# MTF2, Metal-response element-binding transcription factor 2, Homo sapiens

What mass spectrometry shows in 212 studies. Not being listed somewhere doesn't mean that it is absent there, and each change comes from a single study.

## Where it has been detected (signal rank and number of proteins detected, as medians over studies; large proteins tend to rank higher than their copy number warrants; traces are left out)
  NALM-6 cells: rank 1800 of 8100 (1 study)
  Flp-In T-REx 293 cells: rank 1900 of 8300 (1 study)
  T-ALL cells: rank 1800 of 7500 (1 study)
  SEM cells: rank 2000 of 8100 (1 study)
  KCNR cells: rank 2200 of 8700 (1 study)
  Merkel cell carcinoma xenograft tumor (Homo sapiens with Mus musculus): rank 2700 of 11000 (1 study)
  CD4+ T cells: rank 2400 of 7700 (1 study)
  RCC4 cells: rank 2500 of 6300 (1 study)
  MOLT-4 cells: rank 2400 of 5600 (2 studies, 2200 to 2600)
  cervical squamous cell carcinoma cells: rank 2600 of 6300 (1 study)
  SW1990 cells: rank 2800 of 7000 (1 study)
  KBM-7 cells: rank 3000 of 7500 (1 study)
  embryoid bodies: rank 2900 of 7200 (1 study)
  MAST109 cells: rank 3200 of 8700 (1 study)
  P12-ICHIKAWA cells: rank 2000 of 3300 (1 study)
  SUP-T1 cells: rank 2000 of 3100 (1 study)
  293T cells: rank 3200 of 7600 (1 study)
  293T cells (Homo sapiens with Severe acute respiratory syndrome coronavirus 2): rank 3200 of 7600 (1 study)
  PEER cells: rank 2100 of 3400 (1 study)
  Huh7 cells (Homo sapiens with MERS coronavirus): rank 3000 of 6900 (1 study)
  Jurkat cells: rank 3100 of 7000 (4 studies, 2900 to 4000)
  RS4;11 cells: rank 2800 of 5800 (1 study)
  D283 Med cells: rank 3600 of 9600 (1 study)
  hESC-derived organoids: rank 3100 of 7200 (1 study)
  Huh7 cells (Homo sapiens with Severe acute respiratory syndrome coronavirus 2): rank 3300 of 7600 (1 study)
  OCI-Ly1 cells: rank 3400 of 7900 (1 study)
  ALL-SIL cells: rank 2200 of 3300 (1 study)
  cancer cell lines: rank 3300 of 7300 (1 study)
  CCRF-CEM cells: rank 2300 of 3600 (1 study)
  U-937 cells: rank 3100 of 6100 (4 studies, 2000 to 4100)
  iPSC-derived midbrain progenitor cells: rank 3200 of 6700 (1 study)
  bone marrow plasma cells: rank 3100 of 5900 (1 study)
  Mast97 cells: rank 3800 of 8700 (1 study)
  K562 cells: rank 3500 of 7500 (10 studies, middle half 3000 to 4900)
  PSN1 cells: rank 3900 of 8900 (1 study)
  T2 cells: rank 2900 of 4700 (1 study)
  THP-1 cells: rank 3300 of 6100 (7 studies, 1400 to 4200)
  HEK293T cells: rank 3600 of 7100 (20 studies, middle half 2700 to 4300)
  HEL92.1.7 cells: rank 3200 of 5800 (1 study)
  Kasumi-1 cells: rank 3100 of 5200 (2 studies, 3000 to 3200)
  prostate cancer cells: rank 4300 of 9600 (1 study)
  T-REx-293 cells: rank 4100 of 8900 (1 study)
  iPSC-derived neural cells: rank 4000 of 8300 (1 study)
  CD8+ CAR-T cells: rank 3500 of 6400 (1 study)
  OV231 cells: rank 3700 of 7200 (1 study)
  UT-7 cells: rank 3400 of 5900 (1 study)
  ME-1 cells: rank 3400 of 5800 (1 study)
  Huh7 cells (Homo sapiens with SARS coronavirus): rank 3600 of 6500 (1 study)
  HL-60 cells: rank 3500 of 5800 (2 studies, 3300 to 3600)
  RKO cells: rank 3800 of 7100 (4 studies, 2800 to 4400)
  NB4 cells: rank 3500 of 6000 (1 study)
  THP-1 macrophages (Homo sapiens with Vaccinia virus): rank 3900 of 7200 (1 study)
  iPSC-derived cardiomyocytes: rank 4800 of 11000 (1 study)
  THP-1 cells (Homo sapiens with Semliki Forest virus): rank 3300 of 4900 (1 study)
  ML-2 cells: rank 3600 of 5800 (1 study)
  iPSC-derived dopaminergic neurons: rank 4400 of 8800 (1 study)
  Huh7 cells: rank 4000 of 7400 (7 studies, 2800 to 5800)
  HEK293 cells: rank 4000 of 7200 (23 studies, middle half 3100 to 4400)
  COR-L24 cells: rank 4400 of 8500 (1 study)
  22Rv1 cells: rank 4100 of 7300 (1 study)
  SH-SY5Y cells: rank 4400 of 8700 (7 studies, 3200 to 6000)
  mobilized peripheral blood CD34+ cells: rank 4300 of 8300 (1 study)
  HAP1 cells: rank 4100 of 7200 (6 studies, 3600 to 6300)
  PLB-985 cells: rank 3700 of 5900 (1 study)
  SK-N-BE(2) cells (Homo sapiens with Human alphaherpesvirus 3): rank 3600 of 5600 (1 study)
  AML cells: rank 3700 of 5800 (2 studies)
  OCI-AML2 cells: rank 3500 of 5200 (2 studies, 3100 to 3900)
  blood neutrophils: rank 3400 of 5000 (1 study)
  SK-N-BE(2) cells: rank 3600 of 5600 (1 study)
  U1 cells (Homo sapiens with Human immunodeficiency virus 1): rank 4000 of 6400 (1 study)
  THP-1 macrophages: rank 3900 of 6300 (2 studies, 3800 to 4100)
  MEL202 R625G-DEG cells: rank 4400 of 7900 (1 study)
  HEL cells: rank 3700 of 5500 (1 study)
  CD34+ hematopoietic stem/progenitor cells: rank 4100 of 7000 (1 study)
  JJN-3 cells: rank 4600 of 8400 (1 study)
  SIG-M5 cells: rank 3800 of 5800 (1 study)
  PL-21 cells: rank 3800 of 5700 (1 study)
  TEX cells: rank 4200 of 6800 (1 study)
  EOL-1 cells: rank 3900 of 5900 (1 study)
  Ewing sarcoma cells: rank 4400 of 7300 (1 study)
  Ramos cells: rank 4100 of 6600 (1 study)
  MDA-MB-468 cells: rank 4800 of 8800 (2 studies, 4200 to 5400)
  TIG-3 cells: rank 4200 of 6700 (1 study)
  SET-2 cells: rank 4000 of 5900 (1 study)
  iPSC-derived neuronal cells: rank 4500 of 7600 (1 study)
  HMy2.C1R cells: rank 4500 of 7700 (1 study)
  OVCAR-8 cells: rank 4200 of 6600 (1 study)
  OCI-AML5 cells: rank 4000 of 5900 (1 study)
  SD-1 cells: rank 3900 of 5700 (1 study)
  KG-1 cells: rank 4100 of 6000 (1 study)
  MFM223 and MDA-MB-231 cells: rank 4400 of 6900 (1 study)
  LP-1 cells: rank 4700 of 8100 (1 study)
  A375 cells: rank 5000 of 9000 (1 study)
  A431 cells: rank 4700 of 8000 (2 studies, 3900 to 5500)
  KG-1a cells: rank 4100 of 6000 (1 study)
  testis: rank 4000 of 5700 (1 study)
  HT-29 cells: rank 4600 of 7500 (1 study)
  peripheral blood leukemia cells: rank 4000 of 5800 (1 study)
  HepG2 cells: rank 4800 of 8000 (6 studies, 1600 to 6600)
  neural progenitor cells: rank 4600 of 7500 (2 studies, 4200 to 5100)
  fibroblasts: rank 4700 of 7600 (1 study)
  Mono-Mac-6 cells: rank 4200 of 6000 (1 study)
  leukemic stem/progenitor cells: rank 4800 of 7800 (1 study)
  esophagus: rank 4200 of 6000 (1 study)
  Calu-3 cells: rank 4700 of 7400 (1 study)
  induced pluripotent stem cells: rank 4800 of 7900 (10 studies, middle half 3800 to 5300)
  embryonic stem cells: rank 4900 of 8100 (4 studies, 3500 to 6000)
  HCT116 cells: rank 4800 of 7800 (7 studies, 1800 to 5800)
  LS180 cells: rank 5700 of 11000 (1 study)
  A549 cells: rank 4300 of 6300 (1 study)
  QBI-293 cells: rank 4600 of 7000 (1 study)
  MV4-11 cells: rank 4800 of 7700 (2 studies, 3700 to 6000)
  MOLM-13 cells: rank 4800 of 7600 (2 studies, 3900 to 5800)
  H460 cells: rank 4500 of 6500 (1 study)
  1321N1 cells: rank 5800 of 11000 (1 study)
  lymphoma cell lines: rank 5400 of 9100 (1 study)
  Caco-2 cells: rank 4800 of 7400 (1 study)
  RC-K8 cells: rank 5100 of 7800 (1 study)
  HFFF-TERT fibroblasts (Homo sapiens with Human betaherpesvirus 5): rank 5000 of 7800 (1 study)
  Calu-3 cells (Homo sapiens with Severe acute respiratory syndrome coronavirus 2): rank 4900 of 7400 (1 study)
  Caco-2 cells (Homo sapiens with Severe acute respiratory syndrome coronavirus 2): rank 4900 of 7400 (1 study)
  OV81.2 cells: rank 4900 of 7200 (1 study)
  OVCAR-3 cells: rank 4900 of 7300 (1 study)
  SK-MEL-28 cells: rank 6000 of 11000 (1 study)
  SW620 cells: rank 5200 of 7900 (1 study)
  induced neurons: rank 5100 of 7800 (2 studies, 3500 to 6800)
  NCI-H660 cells: rank 5700 of 9500 (1 study)
  OPM-2 cells: rank 5300 of 8100 (1 study)
  MCF-7 cells: rank 5200 of 7800 (1 study)
  BT-549 cells: rank 5100 of 7500 (1 study)
  Flp-In 293 cells: rank 5200 of 7700 (1 study)
  HT-1080 cells: rank 5700 of 8900 (1 study)
  MDA-MB-231 cells: rank 5900 of 9500 (2 studies, 5300 to 6400)
  trophectoderm-like cells: rank 5600 of 8600 (1 study)
  HEK293 Flp-In cells: rank 5500 of 8400 (1 study)
  glioma stem cells: rank 5600 of 8500 (2 studies, 4700 to 6500)
  SW480 cells: rank 5400 of 7900 (1 study)
  PANC-1 cells: rank 5600 of 8600 (1 study)
  MIA PaCa-2 cells: rank 5600 of 8600 (1 study)
  SK-MEL-147 cells: rank 5400 of 8000 (1 study)
  KYSE-270 cells: rank 5500 of 8300 (1 study)
  cultured cancer cells: rank 5600 of 8300 (1 study)
  NCI-H929 cells: rank 5700 of 8500 (1 study)
  BT-20 cells: rank 5600 of 8100 (1 study)
  HMC3 cells: rank 5700 of 8200 (1 study)

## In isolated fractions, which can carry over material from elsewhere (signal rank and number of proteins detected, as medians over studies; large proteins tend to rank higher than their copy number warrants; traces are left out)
  HEK293 cells, chromatin: rank 1100 of 4500 (1 study)

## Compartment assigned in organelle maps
  nucleus, including nucleolus: HCC827 cells, MCF7 cells, NCI-H322 cells, U251 cells
  nucleus: NCI-H1975 cells, NCI-H2009 cells, NCI-H727 cells, iNeurons

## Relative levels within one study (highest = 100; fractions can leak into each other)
  CAL-51 cells 100, SUM149PT cells 59, HCC38 cells 57, HCC1143 cells 52, down to MCF7 cells 36
  embryoid bodies 100, induced pluripotent stem cells 75, foreskin fibroblasts 20
  RKO cells 100, induced pluripotent stem cells 68, HT-29 cells 34
  RS4;11 cells 100, THP-1 cells 76, Kasumi-1 cells 74, HEL92.1.7 cells 72, down to MM1 cells 29
  COR-L24 cells 100, KYSE-270 cells 39, SU.86.86 cells 21
  A431 cells 100, Jurkat cells 85, K562 cells 74, SK-MEL-147 cells 37, down to MCF7 cells 21
  SW1990 cells 100, MIA PaCa-2 cells 20, PANC-1 cells 13, AsPC-1 cells 13, down to HPAC cells 3
  HEK293 cells 100, Jurkat cells 63, K562 cells 44, A549 cells 18, down to LNCaP cells 2
  fractions of neural stem cells: nucleus 100, whole 21, cytosol 12

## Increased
  EBV infection (4 days) vs uninfected — primary B cells isolated from human peripheral blood and cultured — 1.8x (n=3)
  EBV infection (7 days) vs uninfected — primary B cells isolated from human peripheral blood and cultured — 1.9x (n=3)
  EBV infection (14 days) vs uninfected — primary B cells isolated from human peripheral blood and cultured — 1.7x (n=3)
  FBL knockdown vs scrambled control, 48 h — cultured human cells — 1.6x (n=3)
  narciclasine (24 h) vs DMSO — human HMC3 microglial cells — 1.5x (n=3)
  25 µM mitragynine (24 h) vs DMSO vehicle — human HT-29 colorectal adenocarcinoma cells — 9.1x (n=5)
  50 µM mitragynine (24 h) vs DMSO vehicle — human HT-29 colorectal adenocarcinoma cells — 10x (n=5)
  day 1 vs day 0 of neuronal differentiation — H9 human embryonic stem cells differentiating into induced neurons by NGN2 induction — 2.3x (n=2)
  day 2 vs day 0 of neuronal differentiation — H9 human embryonic stem cells differentiating into induced neurons by NGN2 induction — 1.9x (n=2)
  day 4 vs day 0 of neuronal differentiation — H9 human embryonic stem cells differentiating into induced neurons by NGN2 induction — 1.7x (n=2)
  day 6 vs day 0 of neuronal differentiation — H9 human embryonic stem cells differentiating into induced neurons by NGN2 induction — 1.8x (n=2)
  day 12 vs day 0 of neuronal differentiation — H9 human embryonic stem cells differentiating into induced neurons by NGN2 induction — 1.4x (n=2)
  iPSC 201B7 vs parental dermal fibroblasts — human induced pluripotent stem cells 201B7 vs human dermal fibroblasts HDF1388 in culture — quantified only in iPSC (n=3)
  activation for 18 h vs unstimulated — human Jurkat T cells — 1.5x (n=3)
  chronic BRAF-inhibitor resistant vs parental, both DMSO-treated — human K029A melanoma cells — 1.3x (n=3)
  large cell neuroendocrine carcinoma vs adenocarcinoma — early-stage non-small cell lung cancer tumours — 2.1x (n=10)
  MVA infection (12 h) vs mock-infected (12 h) — PMA-differentiated human THP-1 macrophages — 1.4x (n=2)
  MVA infection with cytosine arabinoside (12 h) vs mock-infected (12 h) — PMA-differentiated human THP-1 macrophages — 1.3x (n=2)

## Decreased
  vemurafenib (24 h) vs untreated — human A375 melanoma cells — quantified only in untreated (n=3)
  day 70 vs day 0 of differentiation — human cerebral organoids derived from stem cells — 1.8x (n=4)
  day 120 vs day 0 of differentiation — human cerebral organoids derived from stem cells — 1.8x (n=4)
  auxin-induced UPF1 depletion (24 h) vs DMSO — human HCT116 cells with auxin-inducible degron-tagged UPF1 — 1.6x (n=4)
  serum starvation (0.01% FBS, 1 day) vs complete medium — proliferative early-passage human IMR90 lung fibroblasts — 3.6x (n=3)
  replicative senescence vs proliferative — human IMR90 lung fibroblasts — 1.7x (n=4)
  day 10 vs day 0 of neuronal differentiation — H9 human embryonic stem cells differentiating into induced neurons by NGN2 induction — 1.3x (n=2)
  iPSC-derived endothelial cells (day 21) vs undifferentiated iPSCs — human iPSC-derived endothelial cells vs human induced pluripotent stem cells — 9.4x (n=3)
  day 17 of differentiation vs day 0 — human induced pluripotent stem cells differentiated into keratinocytes in culture — 2x (n=5)
  day 14 of neuronal differentiation vs undifferentiated iPSCs — human KOLF2.1J iPSCs differentiated into neurons in culture — 1.5x (n=5)
  day 21 of neuronal differentiation vs undifferentiated iPSCs — human KOLF2.1J iPSCs differentiated into neurons in culture — 1.8x (n=5)
  day 28 of neuronal differentiation vs undifferentiated iPSCs — human KOLF2.1J iPSCs differentiated into neurons in culture — 2x (n=5)
  day 13 of differentiation vs day 0 iPSCs — human Ff-I01 iPSCs differentiated into hepatocyte-like cells in 2D culture — 2x (n=3)
  day 17 of differentiation vs day 0 iPSCs — human Ff-I01 iPSCs differentiated into hepatocyte-like cells in 2D culture — 3.1x (n=2)
  day 21 of differentiation vs day 0 iPSCs — human Ff-I01 iPSCs differentiated into hepatocyte-like cells in 2D culture — 3.3x (n=3)
  heat shock (1 h recovery) vs mock shock — NP-40-soluble proteins of human K562 cells — 2.3x (n=3)
  imatinib-resistant ImR vs parental K562, both drug-free — human K562 chronic myeloid leukemia cells and their imatinib-resistant derivative ImR — 1.6x (n=4)
  tamoxifen-resistant (TAMR) vs parental, both serum-starved and unstimulated — human MCF7 breast cancer cells — 1.6x (n=3)
  palbociclib (7 days) vs DMSO, in serum-containing medium — human MDA-MB-231 breast cancer cells — 1.5x (n=2)
  palbociclib (7 days) vs DMSO, serum-free medium for the last 24 h — human MDA-MB-231 breast cancer cells — 1.4x (n=3)
  E14 (1 µM, 18 h) vs DMSO — human MM.1S multiple myeloma cells — 1.6x (n=4)
  doxycycline-induced CDS2 knockout vs DMSO vehicle — human OMM2.5 uveal melanoma cells expressing Cas9 with a doxycycline-inducible CDS2 sgRNA — 1.6x (n=3)
  RMC-7977 (168 h) vs DMSO — human PANC-1 pancreatic cancer cells — 1.8x (n=3)
  day 59 duct-like organoids vs day 13 pancreatic progenitors — pancreatic cells differentiated in vitro from human embryonic stem cell line HUES8 — 2.2x (n=3)
  5 uM brequinar (7 days) vs DMSO — human PaTu-8902 pancreatic cancer cells — 1.6x (n=3)
  differentiation for 10 days vs undifferentiated, wild type — human SH-SY5Y neuroblastoma cells — 2.7x (n=3)
  PMA-differentiated M0 macrophages vs undifferentiated THP-1 monocytes — PMA-differentiated human THP-1 macrophages vs human THP-1 cells — 1.7x (n=3)

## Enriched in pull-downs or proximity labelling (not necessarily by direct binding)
  EZH2 pull-down vs IgG control — anti-EZH2 pull-downs from human DIPG007 diffuse midline glioma cells vs anti-IgG control pull-downs from human DIPG007 diffuse midline glioma cells — quantified only in EZH2 IP (n=3)
  EED pull-down vs IgG control, cycling cells — anti-EED pull-downs from human fibroblasts vs anti-IgG pull-downs from human fibroblasts — quantified only in Cycling EED (n=3)
  EZH1 pull-down vs IgG control, cycling cells — anti-EZH1 pull-downs from human fibroblasts vs anti-IgG pull-downs from human fibroblasts — quantified only in Cycling EZH1 (n=3)
  EZH1 pull-down vs IgG control, quiescent cells — anti-EZH1 pull-downs from human fibroblasts vs anti-IgG pull-downs from human fibroblasts — quantified only in Quiescent EZH1 (n=3)
  EPOP wild-type pull-down vs GFP alone — anti-FLAG pull-downs from human HEK293 cells stably expressing FLAG-HA-EPOP vs anti-FLAG pull-downs from human HEK293 cells stably expressing FLAG-HA-GFP — 140x (n=4)
  EPOP L40A pull-down vs GFP alone — anti-FLAG pull-downs from human HEK293 cells stably expressing FLAG-HA-EPOP vs anti-FLAG pull-downs from human HEK293 cells stably expressing FLAG-HA-GFP — 63x (n=4)
  nucleosome pull-down vs empty beads — streptavidin-bead pull-downs from human HEK293T cell lysate — quantified only in nucleosome (n=3)
  chromatosome (unmodified H1.2) pull-down vs empty beads — streptavidin-bead pull-downs from human HEK293T cell lysate — quantified only in chromatosome unmodified (n=3)
  anti-EZH2 pull-down vs IgG control — immunoprecipitates from human IGR37 melanoma cells — quantified only in EZH2 IP (n=3)
  anti-EZH2 pull-down vs IgG control — immunoprecipitates from human LM MEL45 melanoma cells — quantified only in EZH2 IP (n=3)
  EZH2 ProtA-TurboID vs IgG control, after DMSO — human NCI-H69 small cell lung cancer cells — 54x (n=3)
  H3K9me3-targeted ProtA-Turbo vs IgG-targeted control — streptavidin pull-downs after antibody-targeted ProtA-Turbo biotinylation in human U937 cells — 6x (n=3)

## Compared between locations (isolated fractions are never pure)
  nucleus vs cytosol, resting cells — Homo sapiens CD4+ T cells — 10x higher (n=3)
  fibroblasts vs iPSCs — Homo sapiens — 3.7x lower (n=3)
  nuclear fraction vs cytoplasmic fraction — Homo sapiens HEK293F cells — quantified only in nucleus input (n=4)
  HT-29 cells vs iPSCs — Homo sapiens — 2x lower (n=3)
  nucleus vs whole cell input — human neural stem cells — 4.2x higher (n=4)
  nucleus vs cytosol — human neural stem cells — 7.6x higher (n=4)
  RKO cells vs iPSCs — Homo sapiens — 1.5x higher (n=3)

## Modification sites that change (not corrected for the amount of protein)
  S401 phosphorylation (Q9Y483): 30 min anti-IgM stimulation vs unstimulated, both with DMSO solvent — human BL-2 Burkitt lymphoma cells — 2.5x lower (n=2)
  S513 phosphorylation (Q9Y483): Salmonella infection (30 min) vs uninfected — human HCT116 cells — 8.6x higher (n=3)
  S513 phosphorylation (Q9Y483): Salmonella infection (2 h) vs uninfected — human HCT116 cells — 2.6x higher (n=3)
  S513 phosphorylation (Q9Y483): Salmonella infection for 2 h vs 30 min — human HCT116 cells — 3.3x lower (n=3)